Rattus norvegicus Hexosyltransferase (B3galt5) [D4AB20]

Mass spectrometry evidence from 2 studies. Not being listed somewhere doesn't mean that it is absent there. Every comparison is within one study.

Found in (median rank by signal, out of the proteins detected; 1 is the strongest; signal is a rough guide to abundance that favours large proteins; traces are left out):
urine — no. 1300 of 1900 (1 study)
spinal cord — no. 3300 of 7100 (1 study)

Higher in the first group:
spinal cord of adult Sprague-Dawley rats | cryoapplication spinal cord injury site vs intact (15 h) | 1.9-fold (n=2)